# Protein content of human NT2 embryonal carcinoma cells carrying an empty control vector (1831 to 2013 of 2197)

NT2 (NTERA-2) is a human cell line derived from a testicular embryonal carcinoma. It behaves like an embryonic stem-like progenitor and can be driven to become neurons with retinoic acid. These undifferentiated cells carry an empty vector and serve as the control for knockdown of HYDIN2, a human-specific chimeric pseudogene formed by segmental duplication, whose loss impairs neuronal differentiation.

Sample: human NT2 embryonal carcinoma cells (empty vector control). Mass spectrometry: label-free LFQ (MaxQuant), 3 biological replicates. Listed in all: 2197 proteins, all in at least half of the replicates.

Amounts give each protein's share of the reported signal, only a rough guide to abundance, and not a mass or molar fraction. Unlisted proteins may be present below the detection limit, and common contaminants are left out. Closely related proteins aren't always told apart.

1831. SLC4A2, Anion exchange protein 2 [23 ppm, detected in 2 of 3]
1832. HMMR, Hyaluronan mediated motility receptor [23 ppm, detected in 2 of 3]
1833. CPSF1, Cleavage and polyadenylation specificity factor subunit 1 [23 ppm, detected in 2 of 3]
1834. DLG3, Disks large homolog 3 [23 ppm, detected in 2 of 3]
1835. NAT10, RNA cytidine acetyltransferase [23 ppm, detected in 2 of 3]
1836. PTK2, Focal adhesion kinase 1 [23 ppm, detected in 2 of 3]
1837. MRPL16, Large ribosomal subunit protein uL16m [23 ppm, detected in 2 of 3]
1838. GTPBP4, GTP-binding protein 4 [23 ppm, detected in 2 of 3]
1839. MRPL3, Large ribosomal subunit protein uL3m [23 ppm, detected in 2 of 3]
1840. KAT7, Histone acetyltransferase KAT7 [23 ppm, detected in 2 of 3]
1841. AP2A1, AP-2 complex subunit alpha-1 [23 ppm, detected in 2 of 3]
1842. RNASET2, Ribonuclease T2 [23 ppm, detected in 2 of 3]
1843. PCID2, PCI domain-containing protein 2 [22 ppm, detected in 2 of 3]
1844. HEBP2, Heme-binding protein 2 [22 ppm, detected in 2 of 3]
1845. CFL2, Cofilin-2 [22 ppm, detected in 2 of 3]
1846. C1orf122, Uncharacterized protein C1orf122 [22 ppm, detected in 2 of 3]
1847. BABAM1, BRISC and BRCA1-A complex member 1 [22 ppm, detected in 2 of 3]
1848. OSBPL9, Oxysterol-binding protein-related protein 9 [22 ppm, detected in 2 of 3]
1849. DHPS, Deoxyhypusine synthase [22 ppm, detected in 2 of 3]
1850. MRPS35, Small ribosomal subunit protein mS35 [22 ppm, detected in 2 of 3]
1851. ATF2, Cyclic AMP-dependent transcription factor ATF-2 [22 ppm, detected in 2 of 3]
1852. MRPL1, Large ribosomal subunit protein uL1m [22 ppm, detected in 2 of 3]
1853. CISD2, CDGSH iron-sulfur domain-containing protein 2 [22 ppm, detected in 2 of 3]
1854. MAP2K1, Dual specificity mitogen-activated protein kinase kinase 1 [22 ppm, detected in 2 of 3]
1855. PTRHD1, Putative peptidyl-tRNA hydrolase PTRHD1 [22 ppm, detected in 2 of 3]
1856. MRPS18B, Small ribosomal subunit protein mS40 [22 ppm, detected in 2 of 3]
1857. EP400, E1A-binding protein p400 [22 ppm]
1858. MTHFD1L, Monofunctional C1-tetrahydrofolate synthase, mitochondrial [22 ppm, detected in 2 of 3]
1859. ADD3, Gamma-adducin [22 ppm, detected in 2 of 3]
1860. PJA2, E3 ubiquitin-protein ligase Praja-2 [22 ppm]
1861. NUP188, Nucleoporin NUP188 [22 ppm, detected in 2 of 3]
1862. QTRT2, Queuine tRNA-ribosyltransferase accessory subunit 2 [21 ppm]
1863. RPE/RPEL1, Ribulose-phosphate 3-epimerase [21 ppm, detected in 2 of 3]
1864. LARS2, Leucine--tRNA ligase, mitochondrial [21 ppm, detected in 2 of 3]
1865. NFYC, Nuclear transcription factor Y subunit gamma [21 ppm, detected in 2 of 3]
1866. PC, Pyruvate carboxylase, mitochondrial [21 ppm, detected in 2 of 3]
1867. ATG16L1, Autophagy-related protein 16-1 [21 ppm, detected in 2 of 3]
1868. POLR2I, DNA-directed RNA polymerase II subunit RPB9 [21 ppm, detected in 2 of 3]
1869. EXOC5, Exocyst complex component 5 [21 ppm, detected in 2 of 3]
1870. TBCB, Tubulin-folding cofactor B [21 ppm, detected in 2 of 3]
1871. LAMA1, Laminin subunit alpha-1 [21 ppm, detected in 2 of 3]
1872. STRBP, Spermatid perinuclear RNA-binding protein [20 ppm, detected in 2 of 3]
1873. OSBPL8, Oxysterol-binding protein-related protein 8 [20 ppm, detected in 2 of 3]
1874. ILK, Scaffold protein ILK [20 ppm, detected in 2 of 3]
1875. PRIM2, DNA primase large subunit [20 ppm, detected in 2 of 3]
1876. NIPSNAP2, Protein NipSnap homolog 2 [20 ppm, detected in 2 of 3]
1877. CSTF3, Cleavage stimulation factor subunit 3 [20 ppm, detected in 2 of 3]
1878. AURKB, Aurora kinase B [20 ppm, detected in 2 of 3]
1879. CYP2S1, Cytochrome P450 2S1 [20 ppm, detected in 2 of 3]
1880. NSA2, Ribosome biogenesis protein NSA2 homolog [20 ppm, detected in 2 of 3]
1881. MIER1, Mesoderm induction early response protein 1 [20 ppm, detected in 2 of 3]
1882. MRPL34, Large ribosomal subunit protein bL34m [20 ppm, detected in 2 of 3]
1883. LIN28B, Protein lin-28 homolog B [20 ppm, detected in 2 of 3]
1884. TES, Testin [20 ppm]
1885. HNRNPLL, Heterogeneous nuclear ribonucleoprotein L-like [20 ppm, detected in 2 of 3]
1886. OARD1, ADP-ribose glycohydrolase OARD1 [20 ppm, detected in 2 of 3]
1887. PPP4R2, Serine/threonine-protein phosphatase 4 regulatory subunit 2 [20 ppm, detected in 2 of 3]
1888. TOP1, DNA topoisomerase 1 [20 ppm, detected in 2 of 3]
1889. ZWINT, Outer kinetochore KNL1 complex subunit ZWINT [20 ppm, detected in 2 of 3]
1890. PLS1, Plastin-1 [20 ppm, detected in 2 of 3]
1891. CYRIB, CYFIP-related Rac1 interactor B [19 ppm, detected in 2 of 3]
1892. NCK1, SH2/SH3 adapter protein NCK1 [19 ppm, detected in 2 of 3]
1893. GTF3C4, General transcription factor 3C polypeptide 4 [19 ppm, detected in 2 of 3]
1894. SPCS1, Signal peptidase complex subunit 1 [19 ppm, detected in 2 of 3]
1895. TSG101, Tumor susceptibility gene 101 protein [19 ppm, detected in 2 of 3]
1896. MRPS10, Small ribosomal subunit protein uS10m [19 ppm, detected in 2 of 3]
1897. SHC1, SHC-transforming protein 1 [19 ppm, detected in 2 of 3]
1898. ABCF2, ATP-binding cassette sub-family F member 2 [19 ppm, detected in 2 of 3]
1899. CNP, 2',3'-cyclic-nucleotide 3'-phosphodiesterase [19 ppm, detected in 2 of 3]
1900. MRPL44, Large ribosomal subunit protein mL44 [19 ppm, detected in 2 of 3]
1901. STX7, Syntaxin-7 [19 ppm, detected in 2 of 3]
1902. FTH1, Ferritin heavy chain [19 ppm, detected in 2 of 3]
1903. PNPO, Pyridoxine-5'-phosphate oxidase [19 ppm, detected in 2 of 3]
1904. TICAM2/TMED7, TIR domain-containing adapter molecule 2 [19 ppm, detected in 2 of 3]
1905. SARS2, Serine--tRNA ligase, mitochondrial [19 ppm, detected in 2 of 3]
1906. CPT1A, Carnitine O-palmitoyltransferase 1, liver isoform [19 ppm, detected in 2 of 3]
1907. CSNK2B, Casein kinase II subunit beta [19 ppm, detected in 2 of 3]
1908. UTP18, U3 small nucleolar RNA-associated protein 18 homolog [19 ppm]
1909. RNF114, E3 ubiquitin-protein ligase RNF114 [18 ppm, detected in 2 of 3]
1910. PPIL4, Peptidyl-prolyl cis-trans isomerase-like 4 [18 ppm, detected in 2 of 3]
1911. RBM6, RNA-binding protein 6 [18 ppm]
1912. SFSWAP, Splicing factor, suppressor of white-apricot homolog [18 ppm, detected in 2 of 3]
1913. CLU, Clusterin [18 ppm, detected in 2 of 3]
1914. ABI1, Abl interactor 1 [18 ppm, detected in 2 of 3]
1915. AP3B1, AP-3 complex subunit beta-1 [18 ppm, detected in 2 of 3]
1916. G6PD, Glucose-6-phosphate 1-dehydrogenase [18 ppm, detected in 2 of 3]
1917. WDR43, WD repeat-containing protein 43 [18 ppm, detected in 2 of 3]
1918. UTP4, U3 small nucleolar RNA-associated protein 4 homolog [18 ppm, detected in 2 of 3]
1919. TRIP13, Pachytene checkpoint protein 2 homolog [18 ppm, detected in 2 of 3]
1920. FANCD2, Fanconi anemia group D2 protein [18 ppm, detected in 2 of 3]
1921. ARL6IP6, ADP-ribosylation factor-like protein 6-interacting protein 6 [18 ppm]
1922. C2CD5, C2 domain-containing protein 5 [18 ppm, detected in 2 of 3]
1923. MRPL42, Large ribosomal subunit protein mL42 [18 ppm, detected in 2 of 3]
1924. AP2M1, AP-2 complex subunit mu [18 ppm, detected in 2 of 3]
1925. ADISSP, Adipose-secreted signaling protein [18 ppm, detected in 2 of 3]
1926. RPL35, Large ribosomal subunit protein uL29 [18 ppm, detected in 2 of 3]
1927. TRUB1, Pseudouridylate synthase TRUB1 [18 ppm]
1928. FHL2, Four and a half LIM domains protein 2 [17 ppm, detected in 2 of 3]
1929. RNF40, E3 ubiquitin-protein ligase BRE1B [17 ppm, detected in 2 of 3]
1930. GEMIN6, Gem-associated protein 6 [17 ppm, detected in 2 of 3]
1931. RACGAP1, Rac GTPase-activating protein 1 [17 ppm, detected in 2 of 3]
1932. PRPS2, Ribose-phosphate pyrophosphokinase 2 [17 ppm, detected in 2 of 3]
1933. NT5DC2, 5'-nucleotidase domain-containing protein 2 [17 ppm, detected in 2 of 3]
1934. ARPC1B, Actin-related protein 2/3 complex subunit 1B [17 ppm, detected in 2 of 3]
1935. DIMT1, Dimethyladenosine transferase [17 ppm, detected in 2 of 3]
1936. POMK, Protein O-mannose kinase [17 ppm, detected in 2 of 3]
1937. NUP58, Nucleoporin p58/p45 [17 ppm, detected in 2 of 3]
1938. ORC2, Origin recognition complex subunit 2 [17 ppm, detected in 2 of 3]
1939. WAC, WW domain-containing adapter protein with coiled-coil [17 ppm, detected in 2 of 3]
1940. SBNO1, Protein strawberry notch homolog 1 [17 ppm, detected in 2 of 3]
1941. TXNDC9, Thioredoxin domain-containing protein 9 [17 ppm, detected in 2 of 3]
1942. BICD1, Protein bicaudal D homolog 1 [17 ppm, detected in 2 of 3]
1943. RDH11, Retinol dehydrogenase 11 [17 ppm, detected in 2 of 3]
1944. TLN2, Talin-2 [17 ppm, detected in 2 of 3]
1945. TERF2IP, Telomeric repeat-binding factor 2-interacting protein 1 [17 ppm, detected in 2 of 3]
1946. SDE2, Splicing regulator SDE2 [17 ppm, detected in 2 of 3]
1947. SHROOM2, Protein Shroom2 [17 ppm, detected in 2 of 3]
1948. CGNL1, Cingulin-like protein 1 [17 ppm, detected in 2 of 3]
1949. NDUFAF7, Protein arginine methyltransferase NDUFAF7, mitochondrial [16 ppm, detected in 2 of 3]
1950. MYO1C, Unconventional myosin-Ic [16 ppm, detected in 2 of 3]
1951. AAMDC, Mth938 domain-containing protein [16 ppm, detected in 2 of 3]
1952. PPP5C, Serine/threonine-protein phosphatase 5 [16 ppm, detected in 2 of 3]
1953. STXBP1, Syntaxin-binding protein 1 [16 ppm, detected in 2 of 3]
1954. ORC3, Origin recognition complex subunit 3 [16 ppm, detected in 2 of 3]
1955. BCKDHA, 2-oxoisovalerate dehydrogenase subunit alpha, mitochondrial [16 ppm, detected in 2 of 3]
1956. RBM19, Probable RNA-binding protein 19 [16 ppm, detected in 2 of 3]
1957. PWP2, Periodic tryptophan protein 2 homolog [16 ppm, detected in 2 of 3]
1958. NEK9, Serine/threonine-protein kinase Nek9 [16 ppm, detected in 2 of 3]
1959. PGM3, Phosphoacetylglucosamine mutase [16 ppm, detected in 2 of 3]
1960. SNX4, Sorting nexin-4 [16 ppm, detected in 2 of 3]
1961. MRPL55, Large ribosomal subunit protein mL55 [15 ppm, detected in 2 of 3]
1962. HSDL1, Inactive hydroxysteroid dehydrogenase-like protein 1 [15 ppm, detected in 2 of 3]
1963. PPP1R10, Serine/threonine-protein phosphatase 1 regulatory subunit 10 [15 ppm, detected in 2 of 3]
1964. LDAH, Lipid droplet-associated hydrolase [15 ppm, detected in 2 of 3]
1965. ARL6IP5, PRA1 family protein 3 [15 ppm, detected in 2 of 3]
1966. HIP1, Huntingtin-interacting protein 1 [15 ppm, detected in 2 of 3]
1967. IRF2BP2, Interferon regulatory factor 2-binding protein 2 [15 ppm, detected in 2 of 3]
1968. MID1, E3 ubiquitin-protein ligase Midline-1 [15 ppm, detected in 2 of 3]
1969. NIBAN2, Protein Niban 2 [15 ppm, detected in 2 of 3]
1970. ZCCHC17, Zinc finger CCHC domain-containing protein 17 [15 ppm, detected in 2 of 3]
1971. UBAC1, Ubiquitin-associated domain-containing protein 1 [15 ppm, detected in 2 of 3]
1972. ANKRD17, Ankyrin repeat domain-containing protein 17 [15 ppm, detected in 2 of 3]
1973. RAP2B, Ras-related protein Rap-2b [15 ppm, detected in 2 of 3]
1974. SPC25, Kinetochore protein Spc25 [15 ppm, detected in 2 of 3]
1975. NCAPG2, Condensin-2 complex subunit G2 [15 ppm, detected in 2 of 3]
1976. SRFBP1, Serum response factor-binding protein 1 [15 ppm, detected in 2 of 3]
1977. MAX, Protein max [15 ppm, detected in 2 of 3]
1978. AURKA, Aurora kinase A [15 ppm, detected in 2 of 3]
1979. RPL37A/RPL37AP8, Large ribosomal subunit protein eL43 [15 ppm, detected in 2 of 3]
1980. GSS, Glutathione synthetase [15 ppm, detected in 2 of 3]
1981. LBR, Delta(14)-sterol reductase LBR [15 ppm, detected in 2 of 3]
1982. INIP, SOSS complex subunit C [15 ppm, detected in 2 of 3]
1983. TOR1AIP2, Torsin-1A-interacting protein 2 [15 ppm]
1984. PARVA/PARVB, Alpha-parvin [15 ppm, detected in 2 of 3]
1985. PPP1R11, E3 ubiquitin-protein ligase PPP1R11 [15 ppm, detected in 2 of 3]
1986. MRI1, Methylthioribose-1-phosphate isomerase [14 ppm, detected in 2 of 3]
1987. TMEM245, Transmembrane protein 245 [14 ppm]
1988. VRTN, Vertnin [14 ppm, detected in 2 of 3]
1989. PYGO2, Pygopus homolog 2 [14 ppm, detected in 2 of 3]
1990. BOD1, Biorientation of chromosomes in cell division protein 1 [14 ppm, detected in 2 of 3]
1991. PPL, Periplakin [14 ppm, detected in 2 of 3]
1992. RPIA, Ribose-5-phosphate isomerase [14 ppm, detected in 2 of 3]
1993. ILKAP, Integrin-linked kinase-associated serine/threonine phosphatase 2C [14 ppm, detected in 2 of 3]
1994. TBRG4, FAST kinase domain-containing protein 4 [14 ppm, detected in 2 of 3]
1995. COPS7B, COP9 signalosome complex subunit 7b [14 ppm, detected in 2 of 3]
1996. INF2, Inverted formin-2 [14 ppm, detected in 2 of 3]
1997. IGF2R, Cation-independent mannose-6-phosphate receptor [14 ppm, detected in 2 of 3]
1998. UBE2Z, Ubiquitin-conjugating enzyme E2 Z [14 ppm, detected in 2 of 3]
1999. ADI1, Acireductone dioxygenase [14 ppm, detected in 2 of 3]
2000. LTV1, Protein LTV1 homolog [14 ppm, detected in 2 of 3]
2001. MCCC1, Methylcrotonoyl-CoA carboxylase subunit alpha, mitochondrial [14 ppm, detected in 2 of 3]
2002. TUBG1/TUBG2, Tubulin gamma-1 chain [14 ppm, detected in 2 of 3]
2003. PARD6B, Partitioning defective 6 homolog beta [14 ppm, detected in 2 of 3]
2004. MRPL40, Large ribosomal subunit protein mL40 [13 ppm, detected in 2 of 3]
2005. RPAP1, RNA polymerase II-associated protein 1 [13 ppm, detected in 2 of 3]
2006. TFIP11, Tuftelin-interacting protein 11 [13 ppm, detected in 2 of 3]
2007. EIF2B2, Translation initiation factor eIF2B subunit beta [13 ppm, detected in 2 of 3]
2008. AAMP, Angio-associated migratory cell protein [13 ppm, detected in 2 of 3]
2009. ARGLU1, Arginine and glutamate-rich protein 1 [13 ppm, detected in 2 of 3]
2010. ZFR, Zinc finger RNA-binding protein [13 ppm, detected in 2 of 3]
2011. PAF1, RNA polymerase II-associated factor 1 homolog [13 ppm, detected in 2 of 3]
2012. SEC23A, Protein transport protein Sec23A [13 ppm, detected in 2 of 3]
2013. WBP2, WW domain-binding protein 2 [13 ppm, detected in 2 of 3]